**BP0723 (Probable ABC transporter, ATP-binding protein), Bordetella pertussis [Q7VZZ3]**

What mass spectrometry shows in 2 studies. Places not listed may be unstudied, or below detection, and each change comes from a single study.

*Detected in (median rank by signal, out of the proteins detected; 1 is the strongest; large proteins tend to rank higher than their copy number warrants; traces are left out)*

- cultured cells | #1400 of 2300 (1 study)

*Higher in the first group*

- hfq deletion vs wild type, both in iron-depleted medium — Bordetella pertussis Tohama I cultured in Steiner-Scholte medium — 2.6-fold (n=4)
- iron-depleted vs iron-replete medium, hfq mutant — Bordetella pertussis Tohama I cultured in Steiner-Scholte medium — 4.6-fold (n=4)
- 50 mM MgSO4 modulating conditions vs non-modulating conditions, in wild type — Bordetella pertussis Tohama I cells grown in Stainer-Scholte medium — 1.7-fold (n=5)